SERPIND1 Heparin cofactor 2 in Oryctolagus cuniculus

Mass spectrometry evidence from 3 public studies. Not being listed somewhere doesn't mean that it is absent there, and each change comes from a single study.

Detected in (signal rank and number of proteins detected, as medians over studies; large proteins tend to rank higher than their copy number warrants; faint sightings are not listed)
- heart left ventricle: #1000 of 4300 (1 study)

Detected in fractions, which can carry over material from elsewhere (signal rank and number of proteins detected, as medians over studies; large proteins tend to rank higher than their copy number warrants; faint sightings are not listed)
- blood serum, depleted of abundant proteins: #49 of 310 (1 study)
- blood serum, depleted of abundant proteins (Oryctolagus cuniculus with Schistosoma japonicum): #55 of 280 (1 study)

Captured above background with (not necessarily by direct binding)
- Atp5 presequence-DHFR pull-down vs DHFR alone, in anti-DHFR immunoprecipitates from rabbit reticulocyte lysate containing in vitro synthesized DHFR: quantified only in Atp5-DHFR (n=3)
- Oxa1 presequence-DHFR pull-down vs DHFR alone, in anti-DHFR immunoprecipitates from rabbit reticulocyte lysate containing in vitro synthesized DHFR: quantified only in Oxa1-DHFR (n=3)
- Su9 presequence-DHFR pull-down vs DHFR alone, in anti-DHFR immunoprecipitates from rabbit reticulocyte lysate containing in vitro synthesized DHFR: quantified only in Su9-DHFR (n=3)